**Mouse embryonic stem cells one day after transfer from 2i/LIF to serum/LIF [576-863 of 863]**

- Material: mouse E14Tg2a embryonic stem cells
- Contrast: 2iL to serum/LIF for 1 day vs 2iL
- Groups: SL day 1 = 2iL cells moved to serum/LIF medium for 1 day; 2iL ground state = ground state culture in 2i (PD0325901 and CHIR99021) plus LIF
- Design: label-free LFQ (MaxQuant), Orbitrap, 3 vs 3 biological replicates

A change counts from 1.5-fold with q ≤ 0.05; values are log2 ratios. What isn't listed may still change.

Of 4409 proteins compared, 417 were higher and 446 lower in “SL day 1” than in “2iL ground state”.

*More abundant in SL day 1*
{"Symbol": "Shcbp1", "Log2 ratio": "+0.8", "Replicates agreeing": "3/3"}
{"Symbol": "Ireb2", "Log2 ratio": "+0.8", "Replicates agreeing": "3/3"}
{"Symbol": "Itga6", "Log2 ratio": "+0.8", "Replicates agreeing": "3/3"}
{"Symbol": "Znf593", "Log2 ratio": "+0.8", "Replicates agreeing": "3/3"}
{"Symbol": "Alg3", "Log2 ratio": "+0.8", "Replicates agreeing": "3/3"}
{"Symbol": "Znf462", "Log2 ratio": "+0.8", "Replicates agreeing": "3/3"}
{"Symbol": "Pip4k2b", "Log2 ratio": "+0.8", "Replicates agreeing": "3/3"}
{"Symbol": "Cdipt", "Log2 ratio": "+0.8", "Replicates agreeing": "3/3"}
{"Symbol": "Gnl2", "Log2 ratio": "+0.8", "Replicates agreeing": "3/3"}
{"Symbol": "Luzp1", "Log2 ratio": "+0.8", "Replicates agreeing": "3/3"}
{"Symbol": "Cdc34", "Log2 ratio": "+0.8", "Replicates agreeing": "3/3"}
{"Symbol": "Mcl1", "Log2 ratio": "+0.8", "Replicates agreeing": "3/3"}
{"Symbol": "Riok1", "Log2 ratio": "+0.8", "Replicates agreeing": "3/3"}
{"Symbol": "Ubr1", "Log2 ratio": "+0.8", "Replicates agreeing": "3/3"}
{"Symbol": "Sf3b4", "Log2 ratio": "+0.8", "Replicates agreeing": "3/3"}
{"Symbol": "Plod1", "Log2 ratio": "+0.8", "Replicates agreeing": "3/3"}
{"Symbol": "Fam83d", "Log2 ratio": "+0.8", "Replicates agreeing": "3/3"}
{"Symbol": "Ldb1", "Log2 ratio": "+0.8", "Replicates agreeing": "3/3"}
{"Symbol": "Eef1b", "Log2 ratio": "+0.8", "Replicates agreeing": "3/3"}
{"Symbol": "Chmp7", "Log2 ratio": "+0.8", "Replicates agreeing": "3/3"}
{"Symbol": "Slc7a5", "Log2 ratio": "+0.8", "Replicates agreeing": "3/3"}
{"Symbol": "Khdc3", "Log2 ratio": "+0.8", "Replicates agreeing": "3/3"}
{"Symbol": "Cetn2", "Log2 ratio": "+0.8", "Replicates agreeing": "2/2"}
{"Symbol": "Gid8", "Log2 ratio": "+0.8", "Replicates agreeing": "3/3"}
{"Symbol": "Crygd", "Log2 ratio": "+0.8", "Replicates agreeing": "3/3"}
{"Symbol": "Pmm1", "Log2 ratio": "+0.8", "Replicates agreeing": "3/3"}
{"Symbol": "Emc8", "Log2 ratio": "+0.7", "Replicates agreeing": "3/3"}
{"Symbol": "Pde12", "Log2 ratio": "+0.7", "Replicates agreeing": "3/3"}
{"Symbol": "Htra2", "Log2 ratio": "+0.7", "Replicates agreeing": "3/3"}
{"Symbol": "Mat2a", "Log2 ratio": "+0.7", "Replicates agreeing": "3/3"}
{"Symbol": "Polr2l", "Log2 ratio": "+0.7", "Replicates agreeing": "3/3"}
{"Symbol": "Rbp1", "Log2 ratio": "+0.7", "Replicates agreeing": "3/3"}
{"Symbol": "Zfp936", "Log2 ratio": "+0.7", "Replicates agreeing": "3/3"}
{"Symbol": "Drosha", "Log2 ratio": "+0.7", "Replicates agreeing": "3/3"}
{"Symbol": "Clptm1", "Log2 ratio": "+0.7", "Replicates agreeing": "3/3"}
{"Symbol": "Heatr3", "Log2 ratio": "+0.7", "Replicates agreeing": "3/3"}
{"Symbol": "Polr1h", "Log2 ratio": "+0.7", "Replicates agreeing": "3/3"}
{"Symbol": "1810009A15Rik", "Log2 ratio": "+0.7", "Replicates agreeing": "3/3"}
{"Symbol": "Znf281", "Log2 ratio": "+0.7", "Replicates agreeing": "3/3"}
{"Symbol": "Zmym1", "Log2 ratio": "+0.7", "Replicates agreeing": "3/3"}
{"Symbol": "Slc35e1", "Log2 ratio": "+0.7", "Replicates agreeing": "3/3"}
{"Symbol": "Sdhaf2", "Log2 ratio": "+0.7", "Replicates agreeing": "3/3"}
{"Symbol": "Ctsl", "Log2 ratio": "+0.7", "Replicates agreeing": "3/3"}
{"Symbol": "Nufip1", "Log2 ratio": "+0.7", "Replicates agreeing": "3/3"}
{"Symbol": "Flnb", "Log2 ratio": "+0.7", "Replicates agreeing": "3/3"}
{"Symbol": "Fbxw8", "Log2 ratio": "+0.7", "Replicates agreeing": "3/3"}
{"Symbol": "Kif11", "Log2 ratio": "+0.7", "Replicates agreeing": "3/3"}
{"Symbol": "Nop53", "Log2 ratio": "+0.7", "Replicates agreeing": "3/3"}
{"Symbol": "Ccdc117", "Log2 ratio": "+0.7", "Replicates agreeing": "3/3"}
{"Symbol": "Ung", "Log2 ratio": "+0.7", "Replicates agreeing": "3/3"}
{"Symbol": "Kif20b", "Log2 ratio": "+0.7", "Replicates agreeing": "3/3"}
{"Symbol": "Hook1", "Log2 ratio": "+0.7", "Replicates agreeing": "3/3"}
{"Symbol": "Ccz1", "Log2 ratio": "+0.7", "Replicates agreeing": "3/3"}
{"Symbol": "Prrc2a", "Log2 ratio": "+0.7", "Replicates agreeing": "3/3"}
{"Symbol": "Gpd2", "Log2 ratio": "+0.7", "Replicates agreeing": "3/3"}
{"Symbol": "Yipf5", "Log2 ratio": "+0.7", "Replicates agreeing": "3/3"}
{"Symbol": "Strip1", "Log2 ratio": "+0.7", "Replicates agreeing": "3/3"}
{"Symbol": "Marchf5", "Log2 ratio": "+0.7", "Replicates agreeing": "3/3"}
{"Symbol": "Rwdd1", "Log2 ratio": "+0.7", "Replicates agreeing": "3/3"}
{"Symbol": "Septin8", "Log2 ratio": "+0.7", "Replicates agreeing": "3/3"}
{"Symbol": "Tjp2", "Log2 ratio": "+0.7", "Replicates agreeing": "3/3"}
{"Symbol": "Pc", "Log2 ratio": "+0.7", "Replicates agreeing": "3/3"}
{"Symbol": "Atrx", "Log2 ratio": "+0.7", "Replicates agreeing": "3/3"}
{"Symbol": "Pom121", "Log2 ratio": "+0.7", "Replicates agreeing": "3/3"}
{"Symbol": "Myh10", "Log2 ratio": "+0.7", "Replicates agreeing": "3/3"}
{"Symbol": "Serpinh1", "Log2 ratio": "+0.7", "Replicates agreeing": "3/3"}
{"Symbol": "Racgap1", "Log2 ratio": "+0.7", "Replicates agreeing": "3/3"}
{"Symbol": "Dgcr8", "Log2 ratio": "+0.7", "Replicates agreeing": "3/3"}
{"Symbol": "Naa30", "Log2 ratio": "+0.7", "Replicates agreeing": "3/3"}
{"Symbol": "Elac2", "Log2 ratio": "+0.7", "Replicates agreeing": "3/3"}
{"Symbol": "Pramel14", "Log2 ratio": "+0.7", "Replicates agreeing": "3/3"}
{"Symbol": "Mrps28", "Log2 ratio": "+0.7", "Replicates agreeing": "3/3"}
{"Symbol": "Ppp2r2d", "Log2 ratio": "+0.7", "Replicates agreeing": "3/3"}
{"Symbol": "Ptpn12", "Log2 ratio": "+0.7", "Replicates agreeing": "3/3"}
{"Symbol": "Pcnt", "Log2 ratio": "+0.7", "Replicates agreeing": "3/3"}
{"Symbol": "Kdm4c", "Log2 ratio": "+0.7", "Replicates agreeing": "3/3"}
{"Symbol": "Ubr5", "Log2 ratio": "+0.7", "Replicates agreeing": "3/3"}
{"Symbol": "Brpf1", "Log2 ratio": "+0.7", "Replicates agreeing": "3/3"}
{"Symbol": "Lasp1", "Log2 ratio": "+0.7", "Replicates agreeing": "3/3"}
{"Symbol": "Ddx55", "Log2 ratio": "+0.7", "Replicates agreeing": "3/3"}
{"Symbol": "Glul", "Log2 ratio": "+0.7", "Replicates agreeing": "3/3"}
{"Symbol": "Thoc3", "Log2 ratio": "+0.7", "Replicates agreeing": "3/3"}
{"Symbol": "Dynll2", "Log2 ratio": "+0.7", "Replicates agreeing": "3/3"}
{"Symbol": "Endog", "Log2 ratio": "+0.7", "Replicates agreeing": "3/3"}
{"Symbol": "Resf1", "Log2 ratio": "+0.7", "Replicates agreeing": "3/3"}
{"Symbol": "Gnas", "Log2 ratio": "+0.7", "Replicates agreeing": "3/3"}
{"Symbol": "Cks1b", "Log2 ratio": "+0.7", "Replicates agreeing": "3/3"}
{"Symbol": "Parvb", "Log2 ratio": "+0.7", "Replicates agreeing": "3/3"}
{"Symbol": "Ckap2", "Log2 ratio": "+0.7", "Replicates agreeing": "3/3"}
{"Symbol": "Itgb1", "Log2 ratio": "+0.7", "Replicates agreeing": "3/3"}
{"Symbol": "Usp47", "Log2 ratio": "+0.7", "Replicates agreeing": "3/3"}
{"Symbol": "Tmem263", "Log2 ratio": "+0.7", "Replicates agreeing": "3/3"}
{"Symbol": "Ubqln2", "Log2 ratio": "+0.7", "Replicates agreeing": "3/3"}
{"Symbol": "Rexo2", "Log2 ratio": "+0.7", "Replicates agreeing": "2/2"}
{"Symbol": "Atad1", "Log2 ratio": "+0.7", "Replicates agreeing": "3/3"}
{"Symbol": "Lrch4", "Log2 ratio": "+0.7", "Replicates agreeing": "3/3"}
{"Symbol": "Kpna2", "Log2 ratio": "+0.6", "Replicates agreeing": "3/3"}
{"Symbol": "Slc3a2", "Log2 ratio": "+0.6", "Replicates agreeing": "3/3"}
{"Symbol": "Imp4", "Log2 ratio": "+0.6", "Replicates agreeing": "3/3"}
{"Symbol": "Rcor1", "Log2 ratio": "+0.6", "Replicates agreeing": "3/3"}
{"Symbol": "Cdk6", "Log2 ratio": "+0.6", "Replicates agreeing": "3/3"}
{"Symbol": "Mpp1", "Log2 ratio": "+0.6", "Replicates agreeing": "3/3"}
{"Symbol": "Ube2v1", "Log2 ratio": "+0.6", "Replicates agreeing": "3/3"}
{"Symbol": "Poglut2", "Log2 ratio": "+0.6", "Replicates agreeing": "3/3"}
{"Symbol": "Fsd1", "Log2 ratio": "+0.6", "Replicates agreeing": "3/3"}
{"Symbol": "Chd8", "Log2 ratio": "+0.6", "Replicates agreeing": "3/3"}
{"Symbol": "Cul4b", "Log2 ratio": "+0.6", "Replicates agreeing": "3/3"}
{"Symbol": "Ythdf1", "Log2 ratio": "+0.6", "Replicates agreeing": "3/3"}
{"Symbol": "Ctu2", "Log2 ratio": "+0.6", "Replicates agreeing": "3/3"}
{"Symbol": "Plcb4", "Log2 ratio": "+0.6", "Replicates agreeing": "3/3"}
{"Symbol": "Kdm5c", "Log2 ratio": "+0.6", "Replicates agreeing": "3/3"}
{"Symbol": "Eps8", "Log2 ratio": "+0.6", "Replicates agreeing": "3/3"}
{"Symbol": "Ppm1f", "Log2 ratio": "+0.6", "Replicates agreeing": "3/3"}
{"Symbol": "Tox4", "Log2 ratio": "+0.6", "Replicates agreeing": "3/3"}
{"Symbol": "Stau1", "Log2 ratio": "+0.6", "Replicates agreeing": "3/3"}
{"Symbol": "Kif23", "Log2 ratio": "+0.6", "Replicates agreeing": "3/3"}
{"Symbol": "Rps28", "Log2 ratio": "+0.6", "Replicates agreeing": "3/3"}
{"Symbol": "Snx18", "Log2 ratio": "+0.6", "Replicates agreeing": "3/3"}
{"Symbol": "Ermp1", "Log2 ratio": "+0.6", "Replicates agreeing": "3/3"}
{"Symbol": "Nsf", "Log2 ratio": "+0.6", "Replicates agreeing": "3/3"}
{"Symbol": "Slc7a6os", "Log2 ratio": "+0.6", "Replicates agreeing": "3/3"}
{"Symbol": "Rbm4/Rbm4b", "Log2 ratio": "+0.6", "Replicates agreeing": "3/3"}
{"Symbol": "Fbxl18", "Log2 ratio": "+0.6", "Replicates agreeing": "3/3"}
{"Symbol": "Aktip", "Log2 ratio": "+0.6", "Replicates agreeing": "2/2"}
{"Symbol": "Ampd2", "Log2 ratio": "+0.6", "Replicates agreeing": "3/3"}
{"Symbol": "Klf5", "Log2 ratio": "+0.6", "Replicates agreeing": "3/3"}
{"Symbol": "Paip1", "Log2 ratio": "+0.6", "Replicates agreeing": "3/3"}
{"Symbol": "Pop4", "Log2 ratio": "+0.6", "Replicates agreeing": "3/3"}
{"Symbol": "Mettl16", "Log2 ratio": "+0.6", "Replicates agreeing": "3/3"}
{"Symbol": "Sirt1", "Log2 ratio": "+0.6", "Replicates agreeing": "3/3"}
{"Symbol": "Ndufs4", "Log2 ratio": "+0.6", "Replicates agreeing": "3/3"}
{"Symbol": "Atp6ap1", "Log2 ratio": "+0.6", "Replicates agreeing": "3/3"}
{"Symbol": "Cth", "Log2 ratio": "+0.6", "Replicates agreeing": "3/3"}
{"Symbol": "Smad4", "Log2 ratio": "+0.6", "Replicates agreeing": "3/3"}
{"Symbol": "Sms", "Log2 ratio": "+0.6", "Replicates agreeing": "3/3"}
{"Symbol": "Klhdc4", "Log2 ratio": "+0.6", "Replicates agreeing": "3/3"}
{"Symbol": "Pnpla6", "Log2 ratio": "+0.6", "Replicates agreeing": "3/3"}
{"Symbol": "Cenpe", "Log2 ratio": "+0.6", "Replicates agreeing": "3/3"}
{"Symbol": "Ogt", "Log2 ratio": "+0.6", "Replicates agreeing": "3/3"}
{"Symbol": "Pou5f1", "Log2 ratio": "+0.6", "Replicates agreeing": "3/3"}
{"Symbol": "Aurka", "Log2 ratio": "+0.6", "Replicates agreeing": "3/3"}
{"Symbol": "Riok2", "Log2 ratio": "+0.6", "Replicates agreeing": "3/3"}

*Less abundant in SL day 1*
{"Gene": "Lamtor5", "Log2 ratio": -0.8, "Replicates agreeing": "3/3"}
{"Gene": "Cmc2", "Log2 ratio": -0.8, "Replicates agreeing": "3/3"}
{"Gene": "Chchd10", "Log2 ratio": -0.8, "Replicates agreeing": "3/3"}
{"Gene": "Ufl1", "Log2 ratio": -0.8, "Replicates agreeing": "3/3"}
{"Gene": "Galnt7", "Log2 ratio": -0.8, "Replicates agreeing": "3/3"}
{"Gene": "Lgmn", "Log2 ratio": -0.8, "Replicates agreeing": "2/2"}
{"Gene": "Mov10", "Log2 ratio": -0.8, "Replicates agreeing": "3/3"}
{"Gene": "Tpmt", "Log2 ratio": -0.8, "Replicates agreeing": "3/3"}
{"Gene": "Bhmt", "Log2 ratio": -0.8, "Replicates agreeing": "3/3"}
{"Gene": "Isoc2a", "Log2 ratio": -0.8, "Replicates agreeing": "3/3"}
{"Gene": "Plcg2", "Log2 ratio": -0.8, "Replicates agreeing": "3/3"}
{"Gene": "Slc1a5", "Log2 ratio": -0.8, "Replicates agreeing": "3/3"}
{"Gene": "Nr2c2ap", "Log2 ratio": -0.8, "Replicates agreeing": "3/3"}
{"Gene": "Nfx1", "Log2 ratio": -0.8, "Replicates agreeing": "3/3"}
{"Gene": "Hsd17b10", "Log2 ratio": -0.8, "Replicates agreeing": "3/3"}
{"Gene": "Aim2", "Log2 ratio": -0.8, "Replicates agreeing": "3/3"}
{"Gene": "Pccb", "Log2 ratio": -0.8, "Replicates agreeing": "3/3"}
{"Gene": "Itpr3", "Log2 ratio": -0.8, "Replicates agreeing": "3/3"}
{"Gene": "Wdr5", "Log2 ratio": -0.8, "Replicates agreeing": "3/3"}
{"Gene": "Lnpep", "Log2 ratio": -0.8, "Replicates agreeing": "3/3"}
{"Gene": "Nup210", "Log2 ratio": -0.8, "Replicates agreeing": "3/3"}
{"Gene": "Coro7", "Log2 ratio": -0.8, "Replicates agreeing": "3/3"}
{"Gene": "Lbr", "Log2 ratio": -0.8, "Replicates agreeing": "3/3"}
{"Gene": "Cenpv", "Log2 ratio": -0.8, "Replicates agreeing": "3/3"}
{"Gene": "Tfap4", "Log2 ratio": -0.8, "Replicates agreeing": "3/3"}
{"Gene": "Hmox2", "Log2 ratio": -0.8, "Replicates agreeing": "3/3"}
{"Gene": "Apool", "Log2 ratio": -0.8, "Replicates agreeing": "3/3"}
{"Gene": "Ppp1cc", "Log2 ratio": -0.8, "Replicates agreeing": "3/3"}
{"Gene": "Dctn6", "Log2 ratio": -0.8, "Replicates agreeing": "3/3"}
{"Gene": "Idi1", "Log2 ratio": -0.8, "Replicates agreeing": "3/3"}
{"Gene": "Fto", "Log2 ratio": -0.8, "Replicates agreeing": "3/3"}
{"Gene": "Myo10", "Log2 ratio": -0.8, "Replicates agreeing": "3/3"}
{"Gene": "Tmem231", "Log2 ratio": -0.8, "Replicates agreeing": "2/2"}
{"Gene": "Kif15", "Log2 ratio": -0.8, "Replicates agreeing": "3/3"}
{"Gene": "Arhgef18", "Log2 ratio": -0.8, "Replicates agreeing": "3/3"}
{"Gene": "Rnf181", "Log2 ratio": -0.8, "Replicates agreeing": "3/3"}
{"Gene": "Ube2e3/Ube2e2", "Log2 ratio": -0.8, "Replicates agreeing": "3/3"}
{"Gene": "Cisd3", "Log2 ratio": -0.8, "Replicates agreeing": "3/3"}
{"Gene": "Helb", "Log2 ratio": -0.8, "Replicates agreeing": "3/3"}
{"Gene": "Arl2", "Log2 ratio": -0.7, "Replicates agreeing": "3/3"}
{"Gene": "Nutf2", "Log2 ratio": -0.7, "Replicates agreeing": "3/3"}
{"Gene": "Rpp25", "Log2 ratio": -0.7, "Replicates agreeing": "3/3"}
{"Gene": "Mrps2", "Log2 ratio": -0.7, "Replicates agreeing": "3/3"}
{"Gene": "Bccip", "Log2 ratio": -0.7, "Replicates agreeing": "3/3"}
{"Gene": "Gnb2/Gnb4", "Log2 ratio": -0.7, "Replicates agreeing": "3/3"}
{"Gene": "Ebp", "Log2 ratio": -0.7, "Replicates agreeing": "3/3"}
{"Gene": "Yes1", "Log2 ratio": -0.7, "Replicates agreeing": "3/3"}
{"Gene": "Fpgs", "Log2 ratio": -0.7, "Replicates agreeing": "3/3"}
{"Gene": "Adat2", "Log2 ratio": -0.7, "Replicates agreeing": "3/3"}
{"Gene": "Prkra", "Log2 ratio": -0.7, "Replicates agreeing": "3/3"}
{"Gene": "Coq3", "Log2 ratio": -0.7, "Replicates agreeing": "3/3"}
{"Gene": "Patz1", "Log2 ratio": -0.7, "Replicates agreeing": "3/3"}
{"Gene": "Kyat3", "Log2 ratio": -0.7, "Replicates agreeing": "3/3"}
{"Gene": "Tecr", "Log2 ratio": -0.7, "Replicates agreeing": "3/3"}
{"Gene": "Cog5", "Log2 ratio": -0.7, "Replicates agreeing": "3/3"}
{"Gene": "Wdr62", "Log2 ratio": -0.7, "Replicates agreeing": "3/3"}
{"Gene": "Gng5", "Log2 ratio": -0.7, "Replicates agreeing": "3/3"}
{"Gene": "Mrpl42", "Log2 ratio": -0.7, "Replicates agreeing": "3/3"}
{"Gene": "Pls3", "Log2 ratio": -0.7, "Replicates agreeing": "3/3"}
{"Gene": "Brcc3", "Log2 ratio": -0.7, "Replicates agreeing": "3/3"}
{"Gene": "Acsl4", "Log2 ratio": -0.7, "Replicates agreeing": "3/3"}
{"Gene": "Uqcr10", "Log2 ratio": -0.7, "Replicates agreeing": "3/3"}
{"Gene": "Vamp8", "Log2 ratio": -0.7, "Replicates agreeing": "3/3"}
{"Gene": "Epb41l1", "Log2 ratio": -0.7, "Replicates agreeing": "3/3"}
{"Gene": "Echdc2", "Log2 ratio": -0.7, "Replicates agreeing": "3/3"}
{"Gene": "Fam76b", "Log2 ratio": -0.7, "Replicates agreeing": "3/3"}
{"Gene": "Mix23", "Log2 ratio": -0.7, "Replicates agreeing": "3/3"}
{"Gene": "Efhd2", "Log2 ratio": -0.7, "Replicates agreeing": "3/3"}
{"Gene": "Selenoh", "Log2 ratio": -0.7, "Replicates agreeing": "3/3"}
{"Gene": "Lpcat3", "Log2 ratio": -0.7, "Replicates agreeing": "3/3"}
{"Gene": "Gsta4", "Log2 ratio": -0.7, "Replicates agreeing": "3/3"}
{"Gene": "Nek3", "Log2 ratio": -0.7, "Replicates agreeing": "2/2"}
{"Gene": "Cyb5b", "Log2 ratio": -0.7, "Replicates agreeing": "3/3"}
{"Gene": "Fmr1", "Log2 ratio": -0.7, "Replicates agreeing": "3/3"}
{"Gene": "Paox", "Log2 ratio": -0.7, "Replicates agreeing": "3/3"}
{"Gene": "Psap", "Log2 ratio": -0.7, "Replicates agreeing": "3/3"}
{"Gene": "Pcyt2", "Log2 ratio": -0.7, "Replicates agreeing": "3/3"}
{"Gene": "Smyd3", "Log2 ratio": -0.7, "Replicates agreeing": "3/3"}
{"Gene": "Uhrf1", "Log2 ratio": -0.7, "Replicates agreeing": "3/3"}
{"Gene": "Ndufa12", "Log2 ratio": -0.7, "Replicates agreeing": "3/3"}
{"Gene": "Tuba4a", "Log2 ratio": -0.7, "Replicates agreeing": "3/3"}
{"Gene": "Stk38", "Log2 ratio": -0.7, "Replicates agreeing": "3/3"}
{"Gene": "Slc35f2", "Log2 ratio": -0.7, "Replicates agreeing": "3/3"}
{"Gene": "Rab5b", "Log2 ratio": -0.7, "Replicates agreeing": "3/3"}
{"Gene": "Gstp1", "Log2 ratio": -0.7, "Replicates agreeing": "3/3"}
{"Gene": "Hdac3", "Log2 ratio": -0.7, "Replicates agreeing": "3/3"}
{"Gene": "Pkn1", "Log2 ratio": -0.7, "Replicates agreeing": "3/3"}
{"Gene": "Epn2", "Log2 ratio": -0.7, "Replicates agreeing": "3/3"}
{"Gene": "Zmiz2/Zmiz1", "Log2 ratio": -0.7, "Replicates agreeing": "3/3"}
{"Gene": "Uap1l1", "Log2 ratio": -0.7, "Replicates agreeing": "3/3"}
{"Gene": "Recql5", "Log2 ratio": -0.7, "Replicates agreeing": "3/3"}
{"Gene": "Ass1", "Log2 ratio": -0.7, "Replicates agreeing": "3/3"}
{"Gene": "Timm8b", "Log2 ratio": -0.7, "Replicates agreeing": "3/3"}
{"Gene": "Mien1", "Log2 ratio": -0.7, "Replicates agreeing": "3/3"}
{"Gene": "Tfeb", "Log2 ratio": -0.7, "Replicates agreeing": "3/3"}
{"Gene": "Sar1b", "Log2 ratio": -0.7, "Replicates agreeing": "3/3"}
{"Gene": "Rad54l", "Log2 ratio": -0.7, "Replicates agreeing": "3/3"}
{"Gene": "Timm13", "Log2 ratio": -0.7, "Replicates agreeing": "3/3"}
{"Gene": "Pycard", "Log2 ratio": -0.7, "Replicates agreeing": "3/3"}
{"Gene": "Dpp3", "Log2 ratio": -0.7, "Replicates agreeing": "3/3"}
{"Gene": "Thap11", "Log2 ratio": -0.7, "Replicates agreeing": "3/3"}
{"Gene": "Brd1", "Log2 ratio": -0.7, "Replicates agreeing": "3/3"}
{"Gene": "Anapc7", "Log2 ratio": -0.7, "Replicates agreeing": "3/3"}
{"Gene": "Rnaseh2c", "Log2 ratio": -0.6, "Replicates agreeing": "3/3"}
{"Gene": "Tmx2", "Log2 ratio": -0.6, "Replicates agreeing": "3/3"}
{"Gene": "Src", "Log2 ratio": -0.6, "Replicates agreeing": "3/3"}
{"Gene": "Aldh9a1", "Log2 ratio": -0.6, "Replicates agreeing": "3/3"}
{"Gene": "Uqcc1", "Log2 ratio": -0.6, "Replicates agreeing": "3/3"}
{"Gene": "Ccnt2", "Log2 ratio": -0.6, "Replicates agreeing": "3/3"}
{"Gene": "Vps29", "Log2 ratio": -0.6, "Replicates agreeing": "3/3"}
{"Gene": "Coasy", "Log2 ratio": -0.6, "Replicates agreeing": "3/3"}
{"Gene": "Spcs2", "Log2 ratio": -0.6, "Replicates agreeing": "3/3"}
{"Gene": "Srcap", "Log2 ratio": -0.6, "Replicates agreeing": "3/3"}
{"Gene": "Septin9", "Log2 ratio": -0.6, "Replicates agreeing": "3/3"}
{"Gene": "Rbpms", "Log2 ratio": -0.6, "Replicates agreeing": "3/3"}
{"Gene": "Spout1", "Log2 ratio": -0.6, "Replicates agreeing": "3/3"}
{"Gene": "Adar", "Log2 ratio": -0.6, "Replicates agreeing": "2/2"}
{"Gene": "BC005624", "Log2 ratio": -0.6, "Replicates agreeing": "3/3"}
{"Gene": "Gpx4", "Log2 ratio": -0.6, "Replicates agreeing": "3/3"}
{"Gene": "Pygb", "Log2 ratio": -0.6, "Replicates agreeing": "3/3"}
{"Gene": "Surf2", "Log2 ratio": -0.6, "Replicates agreeing": "3/3"}
{"Gene": "Ttc5", "Log2 ratio": -0.6, "Replicates agreeing": "3/3"}
{"Gene": "Atp5pf", "Log2 ratio": -0.6, "Replicates agreeing": "3/3"}
{"Gene": "Dpm3", "Log2 ratio": -0.6, "Replicates agreeing": "2/2"}
{"Gene": "Pole", "Log2 ratio": -0.6, "Replicates agreeing": "3/3"}
{"Gene": "Ndufa11", "Log2 ratio": -0.6, "Replicates agreeing": "3/3"}
{"Gene": "Zc3hav1", "Log2 ratio": -0.6, "Replicates agreeing": "3/3"}
{"Gene": "Fnbp1l", "Log2 ratio": -0.6, "Replicates agreeing": "3/3"}
{"Gene": "Cep43", "Log2 ratio": -0.6, "Replicates agreeing": "3/3"}
{"Gene": "Hadh", "Log2 ratio": -0.6, "Replicates agreeing": "3/3"}
{"Gene": "Ulk1", "Log2 ratio": -0.6, "Replicates agreeing": "3/3"}
{"Gene": "Cyp51a1", "Log2 ratio": -0.6, "Replicates agreeing": "3/3"}
{"Gene": "Atg5", "Log2 ratio": -0.6, "Replicates agreeing": "3/3"}
{"Gene": "Vac14", "Log2 ratio": -0.6, "Replicates agreeing": "3/3"}
{"Gene": "Pebp1", "Log2 ratio": -0.6, "Replicates agreeing": "3/3"}
{"Gene": "Dhx35", "Log2 ratio": -0.6, "Replicates agreeing": "2/2"}
{"Gene": "Man2b1", "Log2 ratio": -0.6, "Replicates agreeing": "3/3"}
{"Gene": "Glyr1", "Log2 ratio": -0.6, "Replicates agreeing": "3/3"}
{"Gene": "Atad2", "Log2 ratio": -0.6, "Replicates agreeing": "3/3"}
{"Gene": "Nme1", "Log2 ratio": -0.6, "Replicates agreeing": "3/3"}
{"Gene": "Parn", "Log2 ratio": -0.6, "Replicates agreeing": "3/3"}
{"Gene": "Hus1", "Log2 ratio": -0.6, "Replicates agreeing": "3/3"}
{"Gene": "Rab18", "Log2 ratio": -0.6, "Replicates agreeing": "3/3"}
{"Gene": "Acly", "Log2 ratio": -0.6, "Replicates agreeing": "3/3"}
{"Gene": "Atp5mk", "Log2 ratio": -0.6, "Replicates agreeing": "3/3"}
{"Gene": "Lss", "Log2 ratio": -0.6, "Replicates agreeing": "3/3"}